Kiaa1549 UPF0606 protein KIAA1549 in Mus musculus

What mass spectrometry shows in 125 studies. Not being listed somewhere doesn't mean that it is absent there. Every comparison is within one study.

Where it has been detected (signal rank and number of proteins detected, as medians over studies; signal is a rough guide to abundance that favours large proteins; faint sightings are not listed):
cortical cultures — #300 of 4200 (1 study)
cortical cultures (Mus musculus with Human alphaherpesvirus 1) — #1500 of 4100 (1 study)
dentate gyrus — #1500 of 3800 (2 studies, 1100 to 1900)
prefrontal cortex — #1700 of 5100 (3 studies, 1500 to 2000)
cerebral cortex — #2000 of 6300 (11 studies, middle half 1600 to 2200)
medial prefrontal cortex — #1300 of 2400 (1 study)
hippocampus — #2000 of 4800 (27 studies, middle half 1700 to 2300)
brain — #2200 of 5800 (31 studies, middle half 1900 to 2700)
cortex — #2200 of 5400 (2 studies, 2000 to 2400)
striatum — #2700 of 5700 (5 studies, 2000 to 3500)
cortical neurons — #2700 of 5800 (6 studies, 2300 to 3700)
mixed forebrain culture — #2100 of 3300 (1 study)
frontal cortex — #2500 of 4200 (1 study)
hippocampal CA pyramidal cell layer — #2400 of 3800 (1 study)
olfactory bulb — #2400 of 3600 (1 study)
neural retina — #3200 of 6200 (2 studies, 2900 to 3500)
hippocampal neurons — #3600 of 7300 (2 studies, 3300 to 3900)
primary neurons — #4300 of 9200 (1 study)
retina — #3000 of 4500 (7 studies, 670 to 3400)
mini-oocytes — #3600 of 6000 (1 study)
liver — #4800 of 11000 (1 study)
hypothalamus — #3800 of 6300 (3 studies, 3100 to 4300)
MIN6 cells — #4400 of 8300 (1 study)
kidney — #5000 of 11000 (1 study)
cerebellum — #4200 of 6900 (3 studies, 2300 to 4400)
embryo head — #5100 of 7400 (1 study)

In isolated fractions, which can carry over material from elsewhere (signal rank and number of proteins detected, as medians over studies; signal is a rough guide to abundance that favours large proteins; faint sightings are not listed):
embryonic fibroblasts, cell surface — #160 of 570 (1 study)
primary hepatocytes, culture medium — #370 of 2900 (1 study)
cerebral cortex, synaptic fraction — #420 of 1700 (1 study)
cerebral cortex, synaptoneurosomes — #1200 of 8600 (1 study)
retina photoreceptor segments, photoreceptor segments — #760 of 3000 (1 study)
frontal cortex, synaptosomes — #860 of 3100 (1 study)
brain, membranes — #1000 of 4300 (2 studies, 920 to 1100)
hippocampus, synaptosomes — #1400 of 5000 (3 studies, 1200 to 2300)

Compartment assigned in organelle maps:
plasma membrane — cortical neurons

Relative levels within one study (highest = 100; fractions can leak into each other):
hippocampus 100, cerebral cortex 94, cerebellum 21
brain 100, liver 23, kidney 22
brain 100, skeletal muscle 46
fractions of neural stem cells: nucleus 100, whole 52, cytosol 34
fractions of 4T1 cells: motile vesicles 100, 2800 g pellet 21, large extracellular vesicles 17, blebbisomes 14, down to small extracellular vesicles 7

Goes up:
E15.5 vs E14 — neocortex lysate of CD-1 mice — 2.6-fold (n=3)
P0 vs E17 — neocortex lysate of CD-1 mice — 2.2-fold (n=3)
rd10 (vehicle-treated) vs normal C57BL/6J — neural retina of mice at postnatal day 18 — 1.7-fold (n=4)

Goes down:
zygotene vs leptotene spermatocytes — sorted male germ cells from mouse testis — quantified only in Leptotene (n=3)
early diplotene vs late pachytene spermatocytes — sorted male germ cells from mouse testis — 3.2-fold (n=3)

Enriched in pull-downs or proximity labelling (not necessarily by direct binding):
anti-IgLON5 antibody-induced IgLON5 cluster proximity labeling vs control IgG labeling — primary hippocampal neurons from wild-type neonatal mice cultured to DIV12, biotinylated by antibody-guided proximity labeling — 2.6-fold (n=4)
PSD-targeted TurboID vs no TurboID — streptavidin pull-downs from somatosensory cortex of Sim1-Cre mice (layer 5 PT neurons) — quantified only in Sim1 PSD (n=2)
Anxa1-Cre APEX2 pull-down vs Cre-negative control, Lrrk2 G2019S vehicle — streptavidin pull-downs of APEX2-biotinylated proteins from the substantia nigra pars compacta of adult mice with Anxa1-Cre-targeted dopamine neurons — 5.3-fold (n=3)

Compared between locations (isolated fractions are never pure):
MoVes vs small EVs — extracellular vesicles from mouse 4T1 breast cancer cells — 16-fold higher (n=3)
MoVes vs large EVs — extracellular vesicles from mouse 4T1 breast cancer cells — 5-fold higher (n=3)
cerebellum vs hippocampus, males — Mus musculus synaptic membranes — 4.7-fold lower (n=4)
kidney vs brain — Mus musculus — 4.6-fold lower (n=2)
liver vs brain — Mus musculus — 4.4-fold lower (n=2)
nucleus vs whole cell input — mouse neural stem cells — 1.9-fold higher (n=4)
nucleus vs cytosol — mouse neural stem cells — 3-fold higher (n=4)
outer nuclear layer vs photoreceptor segments, in control mice — Mus musculus — 12-fold lower (n=6)

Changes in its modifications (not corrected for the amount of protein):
S1384 phosphorylation (Q68FD9): TrkC D240A;D242A knock-in vs wild type — cortex of 4-6 week-old mice — 1.3-fold lower (n=4)